## APZ42_033476 – Microtubule-associated protein RP/EB family member 1, Daphnia magna

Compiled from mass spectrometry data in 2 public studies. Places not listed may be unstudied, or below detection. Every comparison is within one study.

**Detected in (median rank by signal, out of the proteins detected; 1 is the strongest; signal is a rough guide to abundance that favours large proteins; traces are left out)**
• gut	no. 880 of 5000 (1 study)
• whole body	no. 1500 of 4400 (1 study)
• whole organism	no. 1600 of 2300 (1 study)